Title: Homo sapiens B2RAH5 – cDNA, FLJ94919, highly similar to Homo sapiens protein phosphatase 1, regulatory (inhibitor) subunit 12A (PPP1R12A), mRNA

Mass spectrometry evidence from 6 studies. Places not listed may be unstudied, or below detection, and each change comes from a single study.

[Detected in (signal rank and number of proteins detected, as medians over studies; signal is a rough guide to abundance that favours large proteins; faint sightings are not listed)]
coronary artery smooth muscle cells	#460 of 3600 (2 studies, 420 to 500)
hTERT-BJ-5ta fibroblasts	#820 of 2300 (1 study)
T2 cells	#1200 of 4700 (1 study)
gingival fibroblasts (Homo sapiens with Human alphaherpesvirus 1)	#1400 of 5200 (1 study)
craniopharyngioma	#1800 of 5300 (1 study)